## Polar metabolites in fasting human plasma at baseline, usual physical activity arm (positive-ion reverse-phase LC-MS)

These are adults in late middle age who have a family history of Alzheimer's disease and carry genetic risk for it, but no symptoms. They were assigned to the control arm of a 26-week exercise trial, in which they received only educational material about staying active. Fasting EDTA plasma collected at baseline was extracted with methanol, and polar small molecules were analysed by reverse-phase LC-MS/MS in positive-ion mode.

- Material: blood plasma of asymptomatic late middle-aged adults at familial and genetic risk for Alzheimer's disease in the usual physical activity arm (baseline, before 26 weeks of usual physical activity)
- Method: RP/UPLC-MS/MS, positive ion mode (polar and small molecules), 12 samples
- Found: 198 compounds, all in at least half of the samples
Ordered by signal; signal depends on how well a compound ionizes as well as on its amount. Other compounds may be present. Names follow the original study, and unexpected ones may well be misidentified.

1. Glutamine
2. Proline
3. Carnitine
4. Valine
5. Histidine
6. Phenylalanine
7. Lysine
8. Leucine
9. Creatine
10. Arginine
11. Creatinine
12. Isoleucine
13. Betaine
14. CAR 2:0
15. Tryptophan
16. Alanine
17. Threonine
18. Urea
19. Methionine
20. Glutamic acid
21. Stachydrine
22. Tyrosine
23. Ornithine
24. Citrulline
25. Asparagine
26. Choline
27. Pyroglutamine (tentative)
28. Phosphate
29. Serine
30. Glycine
31. Taurine
32. 5-Aminovaleric acid betaine
33. 2-Aminobutyric acid
34. Glycerophosphocholine
35. Tryptophan betaine
36. Deoxycarnitine
37. Cysteinylglycine disulfide (tentative)
38. trans-4-Hydroxyproline
39. Pipecolic acid
40. ADMA or SDMA
41. CAR 3:0
42. Theobromine; seen in 11 of 12
43. Trimethylamine N-oxide
44. N6,N6,N6-Trimethyllysine
45. Kynurenine
46. Iminodiacetic acid
47. N-Methylproline
48. Homoarginine
49. Trigonelline
50. gamma-Glutamylglutamine
51. Cystine
52. Dimethylglycine
53. CAR 4:0
54. N1-Methyl-4-pyridone-3-carboxamide
55. Pro-Hyp-Pro
56. 3-Aminoisobutyric acid
57. Caffeine; seen in 10 of 12
58. beta-Alanine
59. S-Methylcysteine sulfoxide
60. Aspartic acid
61. Imidazolelactic acid
62. CAR 5:0
63. 2-Piperidinone
64. Homostachydrine (tentative)
65. Phosphoethanolamine
66. Sarcosine
67. Cysteine-glutathione disulfide
68. Cysteine
69. N-Acetylisoputreanine (tentative)
70. 7-Methylguanine
71. 1-Methyladenosine
72. Ergothioneine
73. Thioproline
74. Phosphocholine
75. N-Acetylarginine
76. gamma-Glutamylglycine
77. N-Acetylglycine
78. Methionine sulfoxide
79. gamma-Glutamylvaline
80. 1-Methylnicotinamide
81. N-Acetylcarnosine
82. Cysteinylglycine disulfide
83. 1-Methyl-4-imidazoleacetic acid
84. CAR 5:0;DC
85. gamma-Glutamylthreonine
86. Argininic acid (tentative)
87. Glycerophosphoethanolamine
88. CAR 6:0
89. N-Methylpipecolic acid
90. N-Acetylputrescine
91. Nicotinamide
92. 2-Oxoarginine (tentative)
93. gamma-Glutamyllysine
94. 1-Ribosylimidazoleacetic acid (tentative)
95. 3-Hydroxystachydrine (tentative); seen in 8 of 12
96. Betonicine
97. Urocanic acid
98. Ectoine
99. gamma-Glutamylmethionine
100. Acetoacetic acid
101. 2-Methylserine; seen in 11 of 12
102. Methionine sulfone
103. N-Acetylneuraminic acid
104. S-Allylcysteine; seen in 10 of 12
105. Hydroxyasparagine (tentative)
106. N1-Acetylspermidine or N8-Acetylspermidine
107. Formiminoglutamic acid
108. N2,N2-Dimethylguanosine
109. gamma-Glutamyltyrosine
110. Cysteinylglycine
111. 2-Aminoheptanoic acid
112. 7-Methylxanthine; seen in 11 of 12
113. gamma-Glutamylleucine
114. gamma-Glutamylcitrulline (tentative)
115. 4-Guanidinobutanoic acid
116. 1-Pyrroline-5-carboxylic acid
117. 3-Hydroxybutyrylcarnitine
118. Prolylglycine
119. 5'-Methylthioadenosine
120. gamma-Glutamylhistidine
121. 3-Methylglutarylcarnitine
122. Serotonin; seen in 9 of 12
123. 5-Hydroxylysine
124. Succinylcarnitine
125. Tiglylcarnitine
126. CAR 6:0;DC
127. Phenylacetylcarnitine
128. gamma-Glutamylisoleucine (tentative)
129. AMP
130. Hypotaurine
131. gamma-Carboxyglutamic acid
132. 2-Hydroxyglutaric acid
133. N-Acetylglucosamine or N-Acetylgalactosamine
134. Alliin; seen in 10 of 12
135. Quinolinic acid
136. S-Methylmethionine; seen in 10 of 12
137. gamma-Glutamyl-epsilon-lysine
138. N-Methylhydroxyproline (tentative); seen in 10 of 12
139. Dimethyl sulfone
140. 3-Hydroxybutyrylglycine (tentative)
141. 2'-O-Methylcytidine
142. Adenine
143. 3-Methoxytyrosine
144. N-Acetyl-1-methylhistidine (tentative)
145. Cystathionine
146. gamma-Glutamyl-2-aminobutyric acid
147. Methylsuccinoylcarnitine
148. Imidazolepropionic acid
149. gamma-Glutamylphenylalanine
150. 1-Methylinosine
151. Indoleacetylglutamine
152. Picolinic acid
153. gamma-Glutamylglutamic acid
154. Methyl indole-3-acetate
155. 3-Methylcytidine
156. Homocitrulline
157. Indoleacetylcarnitine (tentative)
158. 5-(Galactosylhydroxy)lysine
159. N-Acetylalliin; seen in 10 of 12
160. 3-Phosphoglyceric acid
161. Carboxyethyl-GABA
162. N-Acetylglutamic acid
163. N-Acetyl-3-methylhistidine (tentative); seen in 11 of 12
164. Glycerol 3-phosphate
165. Cytidine
166. 1-Methyluric acid; seen in 11 of 12
167. 2-Methylbutyrylglycine; seen in 10 of 12
168. CAR 4:0;DC; seen in 11 of 12
169. Pimeloylcarnitine or 3-Methyladipoylcarnitine
170. CAR 8:0;DC; seen in 11 of 12
171. Spermidine; seen in 10 of 12
172. S-Sulfocysteine
173. Pyrraline
174. gamma-Glutamylalanine; seen in 11 of 12
175. Benzoylcarnitine (tentative); seen in 11 of 12
176. gamma-Glutamyltryptophan
177. N-Acetylglucosaminylasparagine
178. Oxindole; seen in 10 of 12
179. CAR 3:0;DC
180. Lanthionine; seen in 9 of 12
181. Leucylglycine; seen in 10 of 12
182. 4-Hydroxyglutamic acid
183. 5-Hydroxyindoleacetic acid; seen in 11 of 12
184. Phe-Gly
185. Adenosine; seen in 9 of 12
186. Valylleucine
187. N-Acetylaspartylglutamic acid
188. Cytosine; seen in 10 of 12
189. Acetaminophen; seen in 8 of 12
190. Cysteinesulfinic acid
191. Anthranilic acid; seen in 7 of 12
192. 3-Ureidopropionic acid; seen in 7 of 12
193. Phe-Ala; seen in 11 of 12
194. Citramalic acid; seen in 8 of 12
195. Nicotinamide riboside; seen in 8 of 12
196. N-Carbamoylalanine; seen in 6 of 12
197. N-alpha-Acetylornithine; seen in 6 of 12
198. Argininosuccinic acid; seen in 6 of 12

Glutamine, proline, carnitine and valine head the list, followed by other essential amino acids and creatine. Acetylcarnitine (CAR 2:0) is the leading acylcarnitine, and plant-derived betaines such as stachydrine point to dietary intake.